**proB (Glutamate 5-kinase 1), Bacillus subtilis**

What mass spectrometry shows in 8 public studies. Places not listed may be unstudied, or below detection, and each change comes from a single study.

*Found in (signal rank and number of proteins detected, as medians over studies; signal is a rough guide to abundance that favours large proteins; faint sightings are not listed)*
- pellicle biofilm: #1000 of 2500 (1 study)
- cultured cells: #940 of 1700 (6 studies, 510 to 1200)

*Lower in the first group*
- subtilin-induced IsaA production (2 h) vs non-induced — crude membrane fraction of Bacillus subtilis 168 carrying pRAG3::isaA grown in LB medium — quantified only in non-induced (n=3)
- 60 min at 54 °C vs before heat shock, wild type — Bacillus subtilis cultures grown in LB medium at 37 °C — 3-fold (n=3)